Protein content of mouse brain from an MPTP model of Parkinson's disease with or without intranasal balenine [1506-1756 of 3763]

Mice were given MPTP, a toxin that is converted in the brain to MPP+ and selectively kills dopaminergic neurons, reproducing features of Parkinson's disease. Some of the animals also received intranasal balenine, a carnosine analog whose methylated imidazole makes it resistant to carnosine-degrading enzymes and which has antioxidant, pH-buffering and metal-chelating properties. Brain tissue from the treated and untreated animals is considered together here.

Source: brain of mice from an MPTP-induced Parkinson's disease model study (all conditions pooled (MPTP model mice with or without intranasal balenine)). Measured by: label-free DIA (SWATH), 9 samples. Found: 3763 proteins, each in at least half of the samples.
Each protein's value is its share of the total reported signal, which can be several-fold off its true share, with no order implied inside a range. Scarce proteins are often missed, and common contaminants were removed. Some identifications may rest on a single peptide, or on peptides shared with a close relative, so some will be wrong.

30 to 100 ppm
Gene	Name
Aamdc	Mth938 domain-containing protein
Aarsd1	Alanyl-tRNA editing protein Aarsd1
Abhd10	Palmitoyl-protein thioesterase ABHD10, mitochondrial
Abraxas2	BRISC complex subunit Abraxas 2
Acad8	Isobutyryl-CoA dehydrogenase, mitochondrial
Acadsb	Short/branched chain specific acyl-CoA dehydrogenase, mitochondrial
Acp6	Lysophosphatidic acid phosphatase type 6
Acsbg1	Long-chain-fatty-acid--CoA ligase ACSBG1
Adam10	Disintegrin and metalloproteinase domain-containing protein 10
Adgrl3	Adhesion G protein-coupled receptor L3
Adprs	ADP-ribosylhydrolase ARH3
Akr7a2	Aflatoxin B1 aldehyde reductase member 2
Alcam	CD166 antigen
Ap3b2/Ap3b1	AP-3 complex subunit beta-2
Ap3d1	AP-3 complex subunit delta-1
Apmap	Adipocyte plasma membrane-associated protein
Apoa1	Apolipoprotein A-I
Aprt	Adenine phosphoribosyltransferase
Araf	Serine/threonine-protein kinase A-Raf
Arhgdib	Rho GDP-dissociation inhibitor 2
Arhgef2	Rho guanine nucleotide exchange factor 2
Asap1	Arf-GAP with SH3 domain, ANK repeat and PH domain-containing protein 1
Bad	Bcl2-associated agonist of cell death
Bbln	Bublin coiled-coil protein
Bcr	Breakpoint cluster region protein
Blvrb	Flavin reductase (NADPH)
Bpgm	Bisphosphoglycerate mutase
Braf	Serine/threonine-protein kinase B-raf
Btbd17	BTB/POZ domain-containing protein 17
C1qa	Complement C1q subcomponent subunit A
C1qtnf4	Complement C1q tumor necrosis factor-related protein 4
C2cd4c	C2 calcium-dependent domain-containing protein 4C
Cacng8	Voltage-dependent calcium channel gamma-8 subunit
Camkk1	Calcium/calmodulin-dependent protein kinase kinase 1
Camkk2	Calcium/calmodulin-dependent protein kinase kinase 2
Camsap3	Calmodulin-regulated spectrin-associated protein 3
Cat	Catalase
Cbr4	3-oxoacyl-[acyl-carrier-protein] reductase
Ccdc43	Coiled-coil domain-containing protein 43
Ccs	Copper chaperone for superoxide dismutase
Cd200	OX-2 membrane glycoprotein
Cd47	Leukocyte surface antigen CD47
Cd81	CD81 antigen
Cdc42ep4	Cdc42 effector protein 4
Cdh13	Cadherin-13
Cdipt	CDP-diacylglycerol--inositol 3-phosphatidyltransferase
Cdkn1b	Cyclin-dependent kinase inhibitor 1B
Celf1	CUGBP Elav-like family member 1
Cfap418	Cilia- and flagella-associated protein 418
Chmp2a	Charged multivesicular body protein 2a
Chmp5	Charged multivesicular body protein 5
Ciao2b	Cytosolic iron-sulfur assembly component 2B
Clic4	Chloride intracellular channel protein 4
Clns1a	Methylosome subunit pICln
Copb2	Coatomer subunit beta'
Cpne1	Copine-1
Csnk2a1	Casein kinase II subunit alpha
Ctnna2/Ctnna1	Catenin alpha-2
Ctsl	Procathepsin L
Cutc	Copper homeostasis protein cutC homolog
Dbndd2	Dysbindin domain-containing protein 2
Ddb1	DNA damage-binding protein 1
Ddi2	Protein DDI1 homolog 2
Dgkz	Diacylglycerol kinase zeta
Dnaja4	DnaJ homolog subfamily A member 4
Dnajb2	DnaJ homolog subfamily B member 2
Dnajc24	DnaJ homolog subfamily C member 24
Dnajc5	DnaJ homolog subfamily C member 5
Dusp3	Dual specificity protein phosphatase 3
Ech1	Delta(3,5)-Delta(2,4)-dienoyl-CoA isomerase, mitochondrial
Efnb3	Ephrin-B3
Eif3d	Eukaryotic translation initiation factor 3 subunit D
Eif3g	Eukaryotic translation initiation factor 3 subunit G
Eif4g3	Eukaryotic translation initiation factor 4 gamma 3
Elavl3	ELAV-like protein 3
Eny2	Transcription and mRNA export factor ENY2
Epn2	Epsin-2
Erc1	ELKS/Rab6-interacting/CAST family member 1
Exoc1	Exocyst complex component 1
Exog	Nuclease EXOG, mitochondrial
Fam177a1	Protein FAM177A1
Fam98b	Protein FAM98B
Fdx1	Adrenodoxin, mitochondrial
Fech	Ferrochelatase, mitochondrial
Fsd1	Fibronectin type III and SPRY domain-containing protein 1
Fsd1l	FSD1-like protein
Fxn	Frataxin, mitochondrial
G3bp2	Ras GTPase-activating protein-binding protein 2
Gad1	Glutamate decarboxylase 1
Gfpt1	Glutamine--fructose-6-phosphate aminotransferase [isomerizing] 1
Gfus	GDP-L-fucose synthase
Gipc1/Gipc3	PDZ domain-containing protein GIPC1
Glrx	Glutaredoxin-1
Gltp	Glycolipid transfer protein
Gnas	Guanine nucleotide-binding protein G(s) subunit alpha isoforms short
Gnpda1	Glucosamine-6-phosphate deaminase 1
Gps1	COP9 signalosome complex subunit 1
Gpt	Alanine aminotransferase 1
Gsk3a	Glycogen synthase kinase-3 alpha
Gsk3b/Gsk3a	Glycogen synthase kinase-3 beta
Has1	Hyaluronan synthase 1
Hcn2	Potassium/sodium hyperpolarization-activated cyclic nucleotide-gated channel 2
Hddc2	5'-deoxynucleotidase HDDC2
Hmgcl	Hydroxymethylglutaryl-CoA lyase, mitochondrial
Hnrnpa0	Heterogeneous nuclear ribonucleoprotein A0
Hnrnpdl	Heterogeneous nuclear ribonucleoprotein D-like
Hscb	Iron-sulfur cluster co-chaperone protein HscB
Hspb1	Heat shock protein beta-1
Igbp1	Immunoglobulin-binding protein 1
Impdh1	Inosine-5'-monophosphate dehydrogenase 1
Ipo7	Importin-7
Kiaa1671	Uncharacterized protein KIAA1671
Lactb2	Endoribonuclease LACTB2
Lamtor5	Ragulator complex protein LAMTOR5
Letm1	Mitochondrial proton/calcium exchanger protein
Lhpp	Phospholysine phosphohistidine inorganic pyrophosphate phosphatase
Lingo1	Leucine-rich repeat and immunoglobulin-like domain-containing nogo receptor-interacting protein 1
Lsm12	Protein LSM12
Madd	MAP kinase-activating death domain protein
Mal2	Protein MAL2
Mark2	Serine/threonine-protein kinase MARK2
Mea1	Male-enhanced antigen 1
Mical3	[F-actin]-monooxygenase MICAL3
Mlst8	Target of rapamycin complex subunit LST8
Mrps28	Small ribosomal subunit protein bS1m
Mrps31	Small ribosomal subunit protein mS31
Msra	Mitochondrial peptide methionine sulfoxide reductase
Mthfd1	C-1-tetrahydrofolate synthase, cytoplasmic
Mtmr12	Myotubularin-related protein 12
Mtss2	Protein MTSS 2
Mycbp	c-Myc-binding protein
Naaa	N-acylethanolamine-hydrolyzing acid amidase
Ncam2	Neural cell adhesion molecule 2
Ndufa1	NADH dehydrogenase [ubiquinone] 1 alpha subcomplex subunit 1
Ndufaf3	NADH dehydrogenase [ubiquinone] 1 alpha subcomplex assembly factor 3
Ndufs7	NADH dehydrogenase [ubiquinone] iron-sulfur protein 7, mitochondrial
Nipsnap3b	Protein NipSnap homolog 3B
Nlgn3	Neuroligin-3
Nova1	RNA-binding protein Nova-1
Nova2	RNA-binding protein Nova-2
Nrip2	Nuclear receptor-interacting protein 2
Nt5dc3	5'-nucleotidase domain-containing protein 3
Nt5m	5'(3')-deoxyribonucleotidase, mitochondrial
Nudt4	Diphosphoinositol polyphosphate phosphohydrolase 2
Oga	Protein O-GlcNAcase
Ogt	UDP-N-acetylglucosamine--peptide N-acetylglucosaminyltransferase 110 kDa subunit
Olfm1	Noelin
Paics	Bifunctional phosphoribosylaminoimidazole carboxylase/phosphoribosylaminoimidazole succinocarboxamide synthetase
Paip1	Polyadenylate-binding protein-interacting protein 1
Pcbd2	Pterin-4-alpha-carbinolamine dehydratase 2
Pcyt1a/Pcyt1b	Choline-phosphate cytidylyltransferase A
Pde6d	Retinal rod rhodopsin-sensitive cGMP 3',5'-cyclic phosphodiesterase subunit delta
Pdk2	[Pyruvate dehydrogenase (acetyl-transferring)] kinase isozyme 2, mitochondrial
Pdlim1	PDZ and LIM domain protein 1
Pdp1	[Pyruvate dehydrogenase [acetyl-transferring]]-phosphatase 1, mitochondrial
Pdpr	Pyruvate dehydrogenase phosphatase regulatory subunit, mitochondrial
Peg3	Paternally-expressed gene 3 protein
Pex5l	PEX5-related protein
Pgm2l1	Glucose 1,6-bisphosphate synthase
Phospho1	Phosphoethanolamine/phosphocholine phosphatase
Pitpnc1	Cytoplasmic phosphatidylinositol transfer protein 1
Pkig	cAMP-dependent protein kinase inhibitor gamma
Pla2g15	Lysosomal phospholipase A and acyltransferase
Plcb1	1-phosphatidylinositol 4,5-bisphosphate phosphodiesterase beta-1
Plcl2	Inactive phospholipase C-like protein 2
Pls3	Plastin-3
Pmch	Pro-MCH
Pmpca	Mitochondrial-processing peptidase subunit alpha
Ppil1	Peptidyl-prolyl cis-trans isomerase-like 1
Ppil3	Peptidyl-prolyl cis-trans isomerase-like 3
Ppp1cc	Serine/threonine-protein phosphatase PP1-gamma catalytic subunit
Pptc7	Protein phosphatase PTC7 homolog
Prmt1	Protein arginine N-methyltransferase 1
Prnp	Major prion protein
Prpsap1	Phosphoribosyl pyrophosphate synthase-associated protein 1
Prpsap2	Phosphoribosyl pyrophosphate synthase-associated protein 2
Prrc1	Protein PRRC1
Prune1	Exopolyphosphatase PRUNE1
Psmd8	26S proteasome non-ATPase regulatory subunit 8
Ptbp2	Polypyrimidine tract-binding protein 2
Ptpn11	Tyrosine-protein phosphatase non-receptor type 11
Ptprn	Receptor-type tyrosine-protein phosphatase-like N
Pycr2	Pyrroline-5-carboxylate reductase 2
Q91V76	Ester hydrolase C11orf54 homolog
Qki	KH domain-containing RNA-binding protein QKI
Rab10	Ras-related protein Rab-10
Rabep1	Rab GTPase-binding effector protein 1
Ranbp9	Ran-binding protein 9
Rap2a/Rap2b/Rap2c	Ras-related protein Rap-2a
Rbm3	RNA-binding protein 3
Rlbp1	Retinaldehyde-binding protein 1
Rogdi	Protein rogdi homolog
Rpa2	Replication protein A 32 kDa subunit
Rpl28	Large ribosomal subunit protein eL28
Rpl9	Large ribosomal subunit protein uL6
Rps15	Small ribosomal subunit protein uS19
Rps17	Small ribosomal subunit protein eS17
Rsu1	Ras suppressor protein 1
RTRAF	RNA transcription, translation and transport factor protein
Ruvbl1	RuvB-like 1
Rwdd1	RWD domain-containing protein 1
S100a1	Protein S100-A1
Sbds	Ribosome maturation protein SBDS
Sdcbp	Syntenin-1
Sdf2	Stromal cell-derived factor 2
Sdr39u1	Epimerase family protein SDR39U1
Sez6l2	Seizure 6-like protein 2
Sf1	Splicing factor 1
Sfxn5	Sideroflexin-5
Sh2b1	SH2B adapter protein 1
Skt	Sickle tail protein
Slc38a3	Sodium-coupled neutral amino acid transporter 3
Slirp	SRA stem-loop-interacting RNA-binding protein, mitochondrial
Smarcc2	SWI/SNF complex subunit SMARCC2
Smim13	Small integral membrane protein 13
Snrpb/Snrpn	Small nuclear ribonucleoprotein-associated protein B
Snx5	Sorting nexin-5
Sst	Somatostatin
Strn4	Striatin-4
Sv2c	Synaptic vesicle glycoprotein 2C
Syt3	Synaptotagmin-3
Tars1	Threonine--tRNA ligase 1, cytoplasmic
Thnsl1	Threonine synthase-like 1
Thtpa	Thiamine-triphosphatase
Tln2	Talin-2
Tmem65	Transmembrane protein 65
Tmx1	Thioredoxin-related transmembrane protein 1
Tpm2	Tropomyosin beta chain
Tpm4	Tropomyosin alpha-4 chain
Trim9	E3 ubiquitin-protein ligase TRIM9
Tsfm	Elongation factor Ts, mitochondrial
Ttbk1	Tau-tubulin kinase 1
Tubg2/Tubg1	Tubulin gamma-2 chain
Twf1	Twinfilin-1
Txndc12	Thioredoxin domain-containing protein 12
Txnrd2	Thioredoxin reductase 2, mitochondrial
Uba2	SUMO-activating enzyme subunit 2
Ubfd1	Ubiquitin domain-containing protein UBFD1
Ubl7	Ubiquitin-like protein 7
Ubxn1	UBX domain-containing protein 1
Ubxn6	UBX domain-containing protein 6
Uchl5	Ubiquitin carboxyl-terminal hydrolase isozyme L5
Usp14	Ubiquitin carboxyl-terminal hydrolase 14
Vamp1	Vesicle-associated membrane protein 1
Vps26a	Vacuolar protein sorting-associated protein 26A
Vps35	Vacuolar protein sorting-associated protein 35
Vwa5a	von Willebrand factor A domain-containing protein 5A
Wdr77	Methylosome protein WDR77
Wnk2	Serine/threonine-protein kinase WNK2
Znrd2	Protein ZNRD2
Zwint	Outer kinetochore KNL1 complex subunit ZWINT